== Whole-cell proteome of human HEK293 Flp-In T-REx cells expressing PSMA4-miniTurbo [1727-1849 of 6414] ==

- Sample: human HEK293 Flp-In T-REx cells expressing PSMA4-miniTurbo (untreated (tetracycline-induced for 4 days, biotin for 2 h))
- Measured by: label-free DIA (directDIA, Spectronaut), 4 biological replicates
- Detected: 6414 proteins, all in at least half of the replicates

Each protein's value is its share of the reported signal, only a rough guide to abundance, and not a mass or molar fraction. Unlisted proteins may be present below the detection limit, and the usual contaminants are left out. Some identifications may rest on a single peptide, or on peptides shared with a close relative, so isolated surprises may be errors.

{"Rank": 1727, "Gene name": "EIF2B5", "Accession": "Q13144", "Description": "Translation initiation factor eIF2B subunit epsilon", "Amount (ppm)": 150}
{"Rank": 1728, "Gene name": "IRGQ", "Accession": "Q8WZA9", "Description": "Immunity-related GTPase family Q protein", "Amount (ppm)": 150}
{"Rank": 1729, "Gene name": "MRPL15", "Accession": "Q9P015", "Description": "Large ribosomal subunit protein uL15m", "Amount (ppm)": 150}
{"Rank": 1730, "Gene name": "MRPS5", "Accession": "P82675", "Description": "Small ribosomal subunit protein uS5m", "Amount (ppm)": 150}
{"Rank": 1731, "Gene name": "KIF2A", "Accession": "O00139", "Description": "Kinesin-like protein KIF2A", "Amount (ppm)": 150}
{"Rank": 1732, "Gene name": "CZIB", "Accession": "Q9NWV4", "Description": "CXXC motif containing zinc binding protein", "Amount (ppm)": 150}
{"Rank": 1733, "Gene name": "SNRNP40", "Accession": "Q96DI7", "Description": "U5 small nuclear ribonucleoprotein 40 kDa protein", "Amount (ppm)": 150}
{"Rank": 1734, "Gene name": "GPD1L", "Accession": "Q8N335", "Description": "Glycerol-3-phosphate dehydrogenase 1-like protein", "Amount (ppm)": 150}
{"Rank": 1735, "Gene name": "CFAP20", "Accession": "Q9Y6A4", "Description": "Cilia- and flagella-associated protein 20", "Amount (ppm)": 150}
{"Rank": 1736, "Gene name": "CCDC6", "Accession": "Q16204", "Description": "Coiled-coil domain-containing protein 6", "Amount (ppm)": 150}
{"Rank": 1737, "Gene name": "JMJD4", "Accession": "Q9H9V9", "Description": "2-oxoglutarate and iron-dependent oxygenase JMJD4", "Amount (ppm)": 150}
{"Rank": 1738, "Gene name": "H1-0", "Accession": "P07305", "Description": "Histone H1.0", "Amount (ppm)": 150}
{"Rank": 1739, "Gene name": "FIP1L1", "Accession": "Q6UN15", "Description": "Pre-mRNA 3'-end-processing factor FIP1", "Amount (ppm)": 150}
{"Rank": 1740, "Gene name": "TMEM115", "Accession": "Q12893", "Description": "Transmembrane protein 115", "Amount (ppm)": 150}
{"Rank": 1741, "Gene name": "ACTN1", "Accession": "P12814", "Description": "Alpha-actinin-1", "Amount (ppm)": 150}
{"Rank": 1742, "Gene name": "OGDH", "Accession": "Q02218", "Description": "2-oxoglutarate dehydrogenase complex component E1", "Amount (ppm)": 150}
{"Rank": 1743, "Gene name": "FAU", "Accession": "P62861", "Description": "Ubiquitin-like FUBI-ribosomal protein eS30 fusion protein", "Amount (ppm)": 150}
{"Rank": 1744, "Gene name": "CHAMP1", "Accession": "Q96JM3", "Description": "Chromosome alignment-maintaining phosphoprotein 1", "Amount (ppm)": 150}
{"Rank": 1745, "Gene name": "SUMF2", "Accession": "Q8NBJ7", "Description": "Inactive C-alpha-formylglycine-generating enzyme 2", "Amount (ppm)": 150}
{"Rank": 1746, "Gene name": "MRPS7", "Accession": "Q9Y2R9", "Description": "Small ribosomal subunit protein uS7m", "Amount (ppm)": 150}
{"Rank": 1747, "Gene name": "LIPA", "Accession": "P38571", "Description": "Lysosomal acid lipase/cholesteryl ester hydrolase", "Amount (ppm)": 150}
{"Rank": 1748, "Gene name": "CTPS2", "Accession": "Q9NRF8", "Description": "CTP synthase 2", "Amount (ppm)": 150}
{"Rank": 1749, "Gene name": "C11orf54", "Accession": "Q9H0W9", "Description": "Ester hydrolase C11orf54", "Amount (ppm)": 150}
{"Rank": 1750, "Gene name": "SYNGR1", "Accession": "O43759", "Description": "Synaptogyrin-1", "Amount (ppm)": 150}
{"Rank": 1751, "Gene name": "LNPK", "Accession": "Q9C0E8", "Description": "Endoplasmic reticulum junction formation protein lunapark", "Amount (ppm)": 150}
{"Rank": 1752, "Gene name": "PCBD1", "Accession": "P61457", "Description": "Pterin-4-alpha-carbinolamine dehydratase", "Amount (ppm)": 150}
{"Rank": 1753, "Gene name": "ADD3", "Accession": "Q9UEY8", "Description": "Gamma-adducin", "Amount (ppm)": 150}
{"Rank": 1754, "Gene name": "EIF4A2", "Accession": "Q14240", "Description": "Eukaryotic initiation factor 4A-II", "Amount (ppm)": 150}
{"Rank": 1755, "Gene name": "PRPSAP1", "Accession": "Q14558", "Description": "Phosphoribosyl pyrophosphate synthase-associated protein 1", "Amount (ppm)": 150}
{"Rank": 1756, "Gene name": "AAMDC", "Accession": "Q9H7C9", "Description": "Mth938 domain-containing protein", "Amount (ppm)": 150}
{"Rank": 1757, "Gene name": "CKAP5", "Accession": "Q14008", "Description": "Cytoskeleton-associated protein 5", "Amount (ppm)": 150}
{"Rank": 1758, "Gene name": "TXLNG", "Accession": "Q9NUQ3", "Description": "Gamma-taxilin", "Amount (ppm)": 150}
{"Rank": 1759, "Gene name": "POLDIP3", "Accession": "Q9BY77", "Description": "Polymerase delta-interacting protein 3", "Amount (ppm)": 150}
{"Rank": 1760, "Gene name": "DNAJA3", "Accession": "Q96EY1", "Description": "DnaJ homolog subfamily A member 3, mitochondrial", "Amount (ppm)": 150}
{"Rank": 1761, "Gene name": "PURA", "Accession": "Q00577", "Description": "Transcriptional activator protein Pur-alpha", "Amount (ppm)": 150}
{"Rank": 1762, "Gene name": "CYB5B", "Accession": "O43169", "Description": "Cytochrome b5 type B", "Amount (ppm)": 150}
{"Rank": 1763, "Gene name": "PWP1", "Accession": "Q13610", "Description": "Periodic tryptophan protein 1 homolog", "Amount (ppm)": 150}
{"Rank": 1764, "Gene name": "MYEF2", "Accession": "Q9P2K5", "Description": "Myelin expression factor 2", "Amount (ppm)": 150}
{"Rank": 1765, "Gene name": "GINS2", "Accession": "Q9Y248", "Description": "DNA replication complex GINS protein PSF2", "Amount (ppm)": 150}
{"Rank": 1766, "Gene name": "PLOD1", "Accession": "Q02809", "Description": "Procollagen-lysine,2-oxoglutarate 5-dioxygenase 1", "Amount (ppm)": 150}
{"Rank": 1767, "Gene name": "TMX4", "Accession": "Q9H1E5", "Description": "Thioredoxin-related transmembrane protein 4", "Amount (ppm)": 150}
{"Rank": 1768, "Gene name": "PRPF31", "Accession": "Q8WWY3", "Description": "U4/U6 small nuclear ribonucleoprotein Prp31", "Amount (ppm)": 150}
{"Rank": 1769, "Gene name": "CWF19L1", "Accession": "Q69YN2", "Description": "CWF19-like protein 1", "Amount (ppm)": 150}
{"Rank": 1770, "Gene name": "FBF1", "Accession": "Q8TES7", "Description": "Fas-binding factor 1", "Amount (ppm)": 150}
{"Rank": 1771, "Gene name": "OGFR", "Accession": "Q9NZT2", "Description": "Opioid growth factor receptor", "Amount (ppm)": 150}
{"Rank": 1772, "Gene name": "PCYOX1", "Accession": "Q9UHG3", "Description": "Prenylcysteine oxidase 1", "Amount (ppm)": 150}
{"Rank": 1773, "Gene name": "DDX18", "Accession": "Q9NVP1", "Description": "ATP-dependent RNA helicase DDX18", "Amount (ppm)": 150}
{"Rank": 1774, "Gene name": "CAST", "Accession": "P20810", "Description": "Calpastatin", "Amount (ppm)": 150}
{"Rank": 1775, "Gene name": "MPP1", "Accession": "Q00013", "Description": "55 kDa erythrocyte membrane protein", "Amount (ppm)": 150}
{"Rank": 1776, "Gene name": "SUCLG2", "Accession": "Q96I99", "Description": "Succinate--CoA ligase [GDP-forming] subunit beta, mitochondrial", "Amount (ppm)": 150}
{"Rank": 1777, "Gene name": "ATP2B1", "Accession": "P20020", "Description": "Plasma membrane calcium-transporting ATPase 1", "Amount (ppm)": 150}
{"Rank": 1778, "Gene name": "MPG", "Accession": "P29372", "Description": "DNA-3-methyladenine glycosylase", "Amount (ppm)": 150}
{"Rank": 1779, "Gene name": "LMNB2", "Accession": "Q03252", "Description": "Lamin-B2", "Amount (ppm)": 150}
{"Rank": 1780, "Gene name": "COIL", "Accession": "P38432", "Description": "Coilin", "Amount (ppm)": 150}
{"Rank": 1781, "Gene name": "UFD1", "Accession": "Q92890", "Description": "Ubiquitin recognition factor in ER-associated degradation protein 1", "Amount (ppm)": 150}
{"Rank": 1782, "Gene name": "LMAN1", "Accession": "P49257", "Description": "Protein ERGIC-53", "Amount (ppm)": 150}
{"Rank": 1783, "Gene name": "BYSL", "Accession": "Q13895", "Description": "Bystin", "Amount (ppm)": 150}
{"Rank": 1784, "Gene name": "CHP1", "Accession": "Q99653", "Description": "Calcineurin B homologous protein 1", "Amount (ppm)": 150}
{"Rank": 1785, "Gene name": "MTHFD1L", "Accession": "Q6UB35", "Description": "Monofunctional C1-tetrahydrofolate synthase, mitochondrial", "Amount (ppm)": 150}
{"Rank": 1786, "Gene name": "CCDC47", "Accession": "Q96A33", "Description": "PAT complex subunit CCDC47", "Amount (ppm)": 150}
{"Rank": 1787, "Gene name": "CHTOP", "Accession": "Q9Y3Y2", "Description": "Chromatin target of PRMT1 protein", "Amount (ppm)": 150}
{"Rank": 1788, "Gene name": "HM13", "Accession": "Q8TCT9", "Description": "Signal peptide peptidase", "Amount (ppm)": 150}
{"Rank": 1789, "Gene name": "TBC1D15", "Accession": "Q8TC07", "Description": "TBC1 domain family member 15", "Amount (ppm)": 150}
{"Rank": 1790, "Gene name": "BBX", "Accession": "Q8WY36", "Description": "HMG box transcription factor BBX", "Amount (ppm)": 150}
{"Rank": 1791, "Gene name": "GPKOW", "Accession": "Q92917", "Description": "G-patch domain and KOW motifs-containing protein", "Amount (ppm)": 150}
{"Rank": 1792, "Gene name": "PDE6D", "Accession": "O43924", "Description": "Retinal rod rhodopsin-sensitive cGMP 3',5'-cyclic phosphodiesterase subunit delta", "Amount (ppm)": 150}
{"Rank": 1793, "Gene name": "MTA2", "Accession": "O94776", "Description": "Metastasis-associated protein MTA2", "Amount (ppm)": 150}
{"Rank": 1794, "Gene name": "SAMM50", "Accession": "Q9Y512", "Description": "Sorting and assembly machinery component 50 homolog", "Amount (ppm)": 150}
{"Rank": 1795, "Gene name": "TMEM263", "Accession": "Q8WUH6", "Description": "Transmembrane protein 263", "Amount (ppm)": 150}
{"Rank": 1796, "Gene name": "UMPS", "Accession": "P11172", "Description": "Uridine 5'-monophosphate synthase", "Amount (ppm)": 150}
{"Rank": 1797, "Gene name": "SYAP1", "Accession": "Q96A49", "Description": "Synapse-associated protein 1", "Amount (ppm)": 150}
{"Rank": 1798, "Gene name": "TP53RK", "Accession": "Q96S44", "Description": "EKC/KEOPS complex subunit TP53RK", "Amount (ppm)": 150}
{"Rank": 1799, "Gene name": "MRRF", "Accession": "Q96E11", "Description": "Ribosome-recycling factor, mitochondrial", "Amount (ppm)": 150}
{"Rank": 1800, "Gene name": "ATAD1", "Accession": "Q8NBU5", "Description": "Outer mitochondrial transmembrane helix translocase", "Amount (ppm)": 150}
{"Rank": 1801, "Gene name": "CDK9", "Accession": "P50750", "Description": "Cyclin-dependent kinase 9", "Amount (ppm)": 150}
{"Rank": 1802, "Gene name": "FUS", "Accession": "P35637", "Description": "RNA-binding protein FUS", "Amount (ppm)": 150}
{"Rank": 1803, "Gene name": "TMEM126A", "Accession": "Q9H061", "Description": "Transmembrane protein 126A", "Amount (ppm)": 150}
{"Rank": 1804, "Gene name": "TIGAR", "Accession": "Q9NQ88", "Description": "Fructose-2,6-bisphosphatase TIGAR", "Amount (ppm)": 150}
{"Rank": 1805, "Gene name": "CGGBP1", "Accession": "Q9UFW8", "Description": "CGG triplet repeat-binding protein 1", "Amount (ppm)": 150}
{"Rank": 1806, "Gene name": "IVD", "Accession": "P26440", "Description": "Isovaleryl-CoA dehydrogenase, mitochondrial", "Amount (ppm)": 150}
{"Rank": 1807, "Gene name": "RAB8A", "Accession": "P61006", "Description": "Ras-related protein Rab-8A", "Amount (ppm)": 150}
{"Rank": 1808, "Gene name": "ERO1A", "Accession": "Q96HE7", "Description": "ERO1-like protein alpha", "Amount (ppm)": 150}
{"Rank": 1809, "Gene name": "MEPCE", "Accession": "Q7L2J0", "Description": "7SK snRNA methylphosphate capping enzyme", "Amount (ppm)": 150}
{"Rank": 1810, "Gene name": "GNAI3", "Accession": "P08754", "Description": "Guanine nucleotide-binding protein G(i) subunit alpha-3", "Amount (ppm)": 150}
{"Rank": 1811, "Gene name": "RRP1", "Accession": "P56182", "Description": "Ribosomal RNA processing protein 1 homolog A", "Amount (ppm)": 150}
{"Rank": 1812, "Gene name": "LYPLAL1", "Accession": "Q5VWZ2", "Description": "Lysophospholipase-like protein 1", "Amount (ppm)": 150}
{"Rank": 1813, "Gene name": "SPTBN1", "Accession": "Q01082", "Description": "Spectrin beta chain, non-erythrocytic 1", "Amount (ppm)": 150}
{"Rank": 1814, "Gene name": "CC2D1A", "Accession": "Q6P1N0", "Description": "Coiled-coil and C2 domain-containing protein 1A", "Amount (ppm)": 150}
{"Rank": 1815, "Gene name": "CSTF2T", "Accession": "Q9H0L4", "Description": "Cleavage stimulation factor subunit 2 tau variant", "Amount (ppm)": 150}
{"Rank": 1816, "Gene name": "CHMP3", "Accession": "Q9Y3E7", "Description": "Charged multivesicular body protein 3", "Amount (ppm)": 150}
{"Rank": 1817, "Gene name": "DPP3", "Accession": "Q9NY33", "Description": "Dipeptidyl peptidase 3", "Amount (ppm)": 150}
{"Rank": 1818, "Gene name": "MTCH1", "Accession": "Q9NZJ7", "Description": "Mitochondrial carrier homolog 1", "Amount (ppm)": 150}
{"Rank": 1819, "Gene name": "NUDT3", "Accession": "O95989", "Description": "Diphosphoinositol polyphosphate phosphohydrolase 1", "Amount (ppm)": 150}
{"Rank": 1820, "Gene name": "PDHX", "Accession": "O00330", "Description": "Pyruvate dehydrogenase protein X component, mitochondrial", "Amount (ppm)": 150}
{"Rank": 1821, "Gene name": "ATXN2L", "Accession": "Q8WWM7", "Description": "Ataxin-2-like protein", "Amount (ppm)": 150}
{"Rank": 1822, "Gene name": "CFAP298", "Accession": "P57076", "Description": "Cilia- and flagella-associated protein 298", "Amount (ppm)": 150}
{"Rank": 1823, "Gene name": "MACROD1", "Accession": "Q9BQ69", "Description": "ADP-ribose glycohydrolase MACROD1", "Amount (ppm)": 150}
{"Rank": 1824, "Gene name": "TMEM70", "Accession": "Q9BUB7", "Description": "Transmembrane protein 70, mitochondrial", "Amount (ppm)": 150}
{"Rank": 1825, "Gene name": "SMS", "Accession": "P52788", "Description": "Spermine synthase", "Amount (ppm)": 150}
{"Rank": 1826, "Gene name": "AAR2", "Accession": "Q9Y312", "Description": "Protein AAR2 homolog", "Amount (ppm)": 150}
{"Rank": 1827, "Gene name": "HEXIM1", "Accession": "O94992", "Description": "Protein HEXIM1", "Amount (ppm)": 150}
{"Rank": 1828, "Gene name": "FECH", "Accession": "P22830", "Description": "Ferrochelatase, mitochondrial", "Amount (ppm)": 150}
{"Rank": 1829, "Gene name": "TPD52L2", "Accession": "O43399", "Description": "Tumor protein D54", "Amount (ppm)": 150}
{"Rank": 1830, "Gene name": "NDRG1", "Accession": "Q92597", "Description": "Protein NDRG1", "Amount (ppm)": 150}
{"Rank": 1831, "Gene name": "POLR2I", "Accession": "P36954", "Description": "DNA-directed RNA polymerase II subunit RPB9", "Amount (ppm)": 150}
{"Rank": 1832, "Gene name": "PRPF4", "Accession": "O43172", "Description": "U4/U6 small nuclear ribonucleoprotein Prp4", "Amount (ppm)": 150}
{"Rank": 1833, "Gene name": "CLN6", "Accession": "Q9NWW5", "Description": "Ceroid-lipofuscinosis neuronal protein 6", "Amount (ppm)": 150}
{"Rank": 1834, "Gene name": "EIF6", "Accession": "P56537", "Description": "Eukaryotic translation initiation factor 6", "Amount (ppm)": 150}
{"Rank": 1835, "Gene name": "PTDSS2", "Accession": "Q9BVG9", "Description": "Phosphatidylserine synthase 2", "Amount (ppm)": 150}
{"Rank": 1836, "Gene name": "MRE11", "Accession": "P49959", "Description": "Double-strand break repair protein MRE11", "Amount (ppm)": 150}
{"Rank": 1837, "Gene name": "SEC23A", "Accession": "Q15436", "Description": "Protein transport protein Sec23A", "Amount (ppm)": 150}
{"Rank": 1838, "Gene name": "LIN28B", "Accession": "Q6ZN17", "Description": "Protein lin-28 homolog B", "Amount (ppm)": 150}
{"Rank": 1839, "Gene name": "C8orf33", "Accession": "Q9H7E9", "Description": "UPF0488 protein C8orf33", "Amount (ppm)": 150}
{"Rank": 1840, "Gene name": "DERL1", "Accession": "Q9BUN8", "Description": "Derlin-1", "Amount (ppm)": 150}
{"Rank": 1841, "Gene name": "TOMM70", "Accession": "O94826", "Description": "Mitochondrial import receptor subunit TOM70", "Amount (ppm)": 150}
{"Rank": 1842, "Gene name": "CNP", "Accession": "P09543", "Description": "2',3'-cyclic-nucleotide 3'-phosphodiesterase", "Amount (ppm)": 150}
{"Rank": 1843, "Gene name": "OTULINL", "Accession": "Q9NUU6", "Description": "Inactive ubiquitin thioesterase OTULINL", "Amount (ppm)": 150}
{"Rank": 1844, "Gene name": "VTA1", "Accession": "Q9NP79", "Description": "Vacuolar protein sorting-associated protein VTA1 homolog", "Amount (ppm)": 150}
{"Rank": 1845, "Gene name": "PNO1", "Accession": "Q9NRX1", "Description": "RNA-binding protein PNO1", "Amount (ppm)": 150}
{"Rank": 1846, "Gene name": "P3H1", "Accession": "Q32P28", "Description": "Prolyl 3-hydroxylase 1", "Amount (ppm)": 150}
{"Rank": 1847, "Gene name": "EPS15", "Accession": "P42566", "Description": "Epidermal growth factor receptor substrate 15", "Amount (ppm)": 150}
{"Rank": 1848, "Gene name": "AUP1", "Accession": "Q9Y679", "Description": "Lipid droplet-regulating VLDL assembly factor AUP1", "Amount (ppm)": 150}
{"Rank": 1849, "Gene name": "DESI1", "Accession": "Q6ICB0", "Description": "Desumoylating isopeptidase 1", "Amount (ppm)": 150}